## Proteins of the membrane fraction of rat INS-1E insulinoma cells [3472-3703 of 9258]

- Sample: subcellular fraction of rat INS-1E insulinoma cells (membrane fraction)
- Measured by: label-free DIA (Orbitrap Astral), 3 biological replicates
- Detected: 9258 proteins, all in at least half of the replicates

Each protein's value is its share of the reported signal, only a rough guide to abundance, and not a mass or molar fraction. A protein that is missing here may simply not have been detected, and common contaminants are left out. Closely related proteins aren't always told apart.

gene,name,abundance (ppm)
Tada2b,Transcriptional adaptor 2B,25
Gabpa,GA-binding protein alpha chain,25
Celf4,CUGBP Elav-like family member 4,25
Ctdnep1,CTD nuclear envelope phosphatase 1,25
Amfr,E3 ubiquitin-protein ligase AMFR,25
Rae1,mRNA export factor,25
Smoc1,SPARC related modular calcium binding 1,25
Htra2,"Serine protease HTRA2, mitochondrial",25
Nol9,Polynucleotide 5'-hydroxyl-kinase NOL9,25
Rbfa,Ribosome binding factor A,24
Nab1,NGFI-A-binding protein 1,24
Prim2,DNA primase large subunit,24
Glul,Glutamine synthetase,24
Ppox,Amine oxidase,24
Inpp5k,Inositol polyphosphate-5-phosphatase K,24
Kansl3,KAT8 regulatory NSL complex subunit 3,24
Lrch3,Leucine rich repeats and calponin homology domain containing 3,24
Cttn,Src substrate cortactin,24
Mon1b,Vacuolar fusion protein MON1 homolog,24
Cox14,Cytochrome c oxidase assembly protein COX14,24
Kat6b,histone acetyltransferase,24
Kiaa1549,KIAA1549 homolog,24
Spint1,Kunitz-type protease inhibitor 1,24
Smcr8,SMCR8-C9orf72 complex subunit,24
Sema4b,Semaphorin 4B,24
Apbb1,Amyloid beta precursor protein binding family B member 1,24
Cpsf1,Cleavage and polyadenylation specific factor 1,24
Cdc37,Hsp90 co-chaperone Cdc37,24
Nlk,Serine/threonine-protein kinase NLK,24
Nop14,NOP14 nucleolar protein,24
Nhp2,H/ACA ribonucleoprotein complex subunit 2,24
Qdpr,Dihydropteridine reductase,24
Dsg2,Desmoglein 2,24
Adra2a,Alpha-2A adrenergic receptor,24
Gnl3,Guanine nucleotide-binding protein-like 3,24
Kdm4b,[histone H3]-trimethyl-L-lysine(9) demethylase,24
Ptpn4,Tyrosine-protein phosphatase non-receptor type,24
Nsmce2,E3 SUMO-protein ligase NSE2,24
Pi4kb,Phosphatidylinositol 4-kinase beta,24
Robo2,Roundabout guidance receptor 2,24
Sgpp1,Sphingosine-1-phosphate phosphatase 1,24
Vrk3,Serine/threonine-protein kinase VRK3,24
Brd9,Bromodomain-containing protein 9,24
Arhgap17,Rho GTPase-activating protein 17,24
Smarca1,"SWI/SNF related, matrix associated, actin dependent regulator of chromatin, subfamily a, member 1",24
Spire1,Spire-type actin nucleation factor 1,24
Specc1,Sperm antigen with calponin homology and coiled-coil domains 1,24
Cacnb2,Voltage-dependent L-type calcium channel subunit beta-2,24
Sorbs2,Sorbin and SH3 domain containing 2,24
St7l,Small ribosomal subunit protein eS6,24
Hnrnph3,Heterogeneous nuclear ribonucleoprotein H3,24
Gtpbp6,Putative GTP-binding protein 6,24
Gnl2,Nucleolar GTP-binding protein 2,24
Sp110,Sp110 nuclear body protein,24
Tap2,Antigen peptide transporter 2,24
Pno1,RNA-binding protein PNO1,24
Mfsd6,Major facilitator superfamily domain-containing protein 6,24
Edc3,Enhancer of mRNA-decapping protein 3,24
Kdm5a,[histone H3]-trimethyl-L-lysine(4) demethylase,24
Osbpl1a,Oxysterol-binding protein-related protein 1,24
Gtf2b,Transcription initiation factor IIB,24
Elovl7,Very long chain fatty acid elongase 7,24
Rundc1,RUN domain containing 1,24
Hmox1,Heme oxygenase 1,24
Angptl8,Angiopoietin-like 8,24
Slc9a1,Sodium/hydrogen exchanger 1,24
Arl2,ADP-ribosylation factor-like protein 2,24
Rpp40,Ribonuclease P protein subunit p40,24
Seh1l,Nucleoporin SEH1,24
E2f8,Transcription factor E2F8,24
Mto1,"5-taurinomethyluridine-[tRNA] synthase subunit MTO1, mitochondrial",24
Cbr3,Carbonyl reductase [NADPH] 3,24
Sf3b5,Splicing factor 3B subunit 5,24
Rpf1,Ribosome production factor 1,23
Mast3,non-specific serine/threonine protein kinase,23
Bzw1,eIF5-mimic protein 2,23
Tmem126b,"Complex I assembly factor TMEM126B, mitochondrial",23
Atf7,Cyclic AMP-dependent transcription factor ATF-7,23
Myh10,Myosin-10,23
Pdk2,"[Pyruvate dehydrogenase (acetyl-transferring)] kinase isozyme 2, mitochondrial",23
Armh3,Armadillo-like helical domain containing 3,23
Exosc9,Exosome complex component RRP45,23
Pars2,"Probable proline--tRNA ligase, mitochondrial",23
Diaph3,Protein diaphanous homolog 3,23
Sh3kbp1,SH3 domain-containing kinase-binding protein 1,23
Tefm,"Transcription elongation factor, mitochondrial",23
Lyrm7,Complex III assembly factor LYRM7,23
Pus10,tRNA pseudouridine(55) synthase,23
Snu13l1,NHP2-like protein 1,23
Camsap3,"Calmodulin regulated spectrin-associated protein family, member 3",23
Nifk,MKI67 FHA domain-interacting nucleolar phosphoprotein,23
Lamtor2,"Late endosomal/lysosomal adaptor, MAPK and MTOR activator 2",23
LOC120102351,RING1 and YY1 binding protein,23
Stam,Signal transducing adaptor molecule,23
Ica1,Islet cell autoantigen 1,23
Sptlc2,Serine palmitoyltransferase 2,23
Ube3a,Ubiquitin-protein ligase E3A,23
Tnrc6a,Trinucleotide repeat containing adaptor 6A,23
Mgme1,Mitochondrial genome maintenance exonuclease 1,23
Casc3,Protein CASC3,23
Exog,Exo/endonuclease G,23
Rsl24d1,Probable ribosome biogenesis protein RLP24,23
Eral1,"GTPase Era, mitochondrial",23
Tmem132a,Transmembrane protein 132A,23
Slc25a33,Solute carrier family 25 member 33,23
Tmcc1,Transmembrane and coiled-coil domain family 1,23
Ubl3,Ubiquitin-like protein 3,23
Cln3,Battenin,23
Lsm3,U6 snRNA-associated Sm-like protein LSm3,23
Kdm4a,Lysine-specific demethylase 4A,23
Itm2b,Integral membrane protein 2B,23
Ptpn9,Tyrosine-protein phosphatase non-receptor type 9,23
Ppp3ca,Protein phosphatase 3 catalytic subunit alpha,23
Ube2d3,Ubiquitin-conjugating enzyme E2 D3,23
Uba1,Ubiquitin-like modifier-activating enzyme 1,23
Pomt2,Dolichyl-phosphate-mannose--protein mannosyltransferase,23
Tada3,Transcriptional adapter 3,23
Kcnk1,Potassium channel subfamily K member 1,23
Svop,Synaptic vesicle 2-related protein,23
Eif2b1,Translation initiation factor eIF2B subunit alpha,23
Pum3,Pumilio homolog 3,23
Rell1,RELT-like 1,23
Pla2g6,85/88 kDa calcium-independent phospholipase A2,23
Abcb6,ATP-binding cassette sub-family B member 6,23
Gmeb2,Glucocorticoid modulatory element-binding protein 2,23
Selenon,Selenoprotein N,23
Polr1g,DNA-directed RNA polymerase I subunit RPA34,23
Plekha6,Pleckstrin homology domain containing A6,23
Ift74,Intraflagellar transport 74,23
Ebf3,Transcription factor COE3,23
Wrn,DNA 3'-5' helicase,23
Fstl5,Follistatin-like 5,23
Suz12,SUZ12 polycomb repressive complex 2 subunit,23
Sp1,Transcription factor Sp1,23
B4galt3,"Beta-1,4-galactosyltransferase 3",23
Ezh2,Histone-lysine N-methyltransferase EZH2,23
Cul4b,Cullin-4B,23
Pcbd2,4a-hydroxytetrahydrobiopterin dehydratase,23
Dyrk1a,Dual specificity tyrosine-phosphorylation-regulated kinase 1A,23
Melk,non-specific serine/threonine protein kinase,23
Cdk5,Cyclin-dependent kinase 5,23
Tagln3,Transgelin-3,23
Slc35b3,Adenosine 3'-phospho 5'-phosphosulfate transporter 2,23
Ide,Insulin-degrading enzyme,23
Babam1,BRISC and BRCA1-A complex member 1,23
Tenm2,Teneurin transmembrane protein 2,23
Gabarapl1,GABA type A receptor associated protein like 1,23
Q642A4,UPF0598 protein C8orf82 homolog,23
Rnaset2,Ribonuclease T2,23
Mapk13,mitogen-activated protein kinase,23
Fabp5,Fatty acid-binding protein 5,23
Slc25a42,Mitochondrial coenzyme A transporter SLC25A42,23
Lias,"Lipoyl synthase, mitochondrial",23
Tnrc6b,Trinucleotide repeat containing adaptor 6B,23
Utp25,U3 small nucleolar RNA-associated protein 25 homolog,23
Kdm5c,[histone H3]-trimethyl-L-lysine(4) demethylase,22
Ip6k1,Inositol hexakisphosphate kinase 1,22
Taok3,Serine/threonine-protein kinase TAO3,22
Cyfip1,Cytoplasmic FMR1-interacting protein,22
Plk1,Serine/threonine-protein kinase PLK,22
Arid2,AT-rich interactive domain-containing protein 2,22
Snx30,Sorting nexin-30,22
Maz,MYC associated zinc finger protein,22
Dhx35,Probable ATP-dependent RNA helicase DHX35,22
Anxa11,Annexin,22
Phf23,PHD finger protein 23,22
Cpeb4,Cytoplasmic polyadenylation element binding protein 4,22
Smchd1,Structural maintenance of chromosomes flexible hinge domain containing 1,22
Pcsk7,Proprotein convertase subtilisin/kexin type 7,22
Clmn,Calmin,22
Retreg3,Fam134c protein,22
Rwdd1,RWD domain-containing protein 1,22
Tnks,Poly [ADP-ribose] polymerase,22
Ptpn13,Tyrosine-protein phosphatase non-receptor type 13,22
Prdx2,Peroxiredoxin-2,22
Denr,Density-regulated protein,22
Fam114a2,"Family with sequence similarity 114, member A2",22
Usp16,Ubiquitin carboxyl-terminal hydrolase 16,22
Rab29,Ras-related protein Rab-7L1,22
Nf1,Neurofibromin,22
Ids,Iduronate 2-sulfatase,22
Carmil1,Capping protein regulator and myosin 1 linker 1,22
Sarm1,NAD(+) hydrolase SARM1,22
Toe1,Target of EGR1 protein 1,22
Dnajc22,DnaJ homolog subfamily C member 22,22
Ptk2,Focal adhesion kinase 1,22
Parvb,"Parvin, beta",22
Fastkd2,FAST kinase domains 2,22
Dpp6,A-type potassium channel modulatory protein DPP6,22
Znfx1,"Zinc finger, NFX1-type containing 1",22
Cxxc5,CXXC-type zinc finger protein 5,22
Fdps,Farnesyl pyrophosphate synthase,22
Atxn7,Ataxin 7,22
Zfp280c,Zinc finger protein 280C,22
Lrp6,Low-density lipoprotein receptor-related protein,22
Parp3,Poly [ADP-ribose] polymerase,22
Polr3c,DNA-directed RNA polymerase III subunit RPC3,22
Atg7,Ubiquitin-like modifier-activating enzyme ATG7,22
Adam17,Disintegrin and metalloproteinase domain-containing protein 17,22
Ralgapa1,Ral GTPase activating protein catalytic subunit alpha 1,22
Dctn3,Dynactin 3-like 1,22
Blmh,Bleomycin hydrolase,22
U2surp,U2 snRNP-associated SURP motif-containing protein,22
Tbc1d32,Protein broad-minded,22
Lrp11,Low-density lipoprotein receptor-related protein 11,22
Isg20,Interferon stimulated exonuclease gene 20,22
Dync1i1,Dynein cytoplasmic 1 intermediate chain 1,22
Strn3,Striatin-3,22
Ahctf1,AT hook containing transcription factor 1,22
Slc44a1,Choline transporter-like protein,22
Fkrp,Ribitol-5-phosphate transferase,22
LOC120097492,Small ribosomal subunit protein uS4,22
Trappc11,Trafficking protein particle complex subunit 11,22
Smn1,Survival motor neuron protein,21
Bsn,Bassoon (presynaptic cytomatrix protein),21
Trappc8,Trafficking protein particle complex subunit 8,21
Ano6,Anoctamin,21
Ndst1,Bifunctional heparan sulfate N-deacetylase/N-sulfotransferase 1,21
Neurl4,Neuralized-like protein 4,21
Nkapd1,NKAP domain containing 1,21
Cacna1h,Calcium voltage-gated channel subunit alpha1 H,21
Add1,Alpha-adducin,21
Otud4,ubiquitinyl hydrolase 1,21
Cops5,COP9 signalosome complex subunit 5,21
Mrpl54,Large ribosomal subunit protein mL54,21
Pigq,"Phosphatidylinositol glycan anchor biosynthesis, class Q",21
Entpd7,Ectonucleoside triphosphate diphosphohydrolase 7,21
Adam10,Disintegrin and metalloproteinase domain-containing protein 10,21
St3gal4,"CMP-N-acetylneuraminate-beta-galactosamide-alpha-2,3-sialyltransferase 4",21
Vrk2,non-specific serine/threonine protein kinase,21
Sun2,Sad1 and UNC84 domain containing 2,21
Syne2,Nesprin-2,21